# CRYL1 (Crystallin lambda 1), Felis catus

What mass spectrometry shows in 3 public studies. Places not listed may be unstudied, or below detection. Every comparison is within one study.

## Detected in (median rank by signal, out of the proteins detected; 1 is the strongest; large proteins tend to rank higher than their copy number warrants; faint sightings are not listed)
- renal cortex | rank 380 of 2600 (1 study)
- renal medulla | rank 730 of 2400 (1 study)
- connective tissue | rank 800 of 1800 (1 study)
- oocytes | rank 1100 of 3200 (1 study)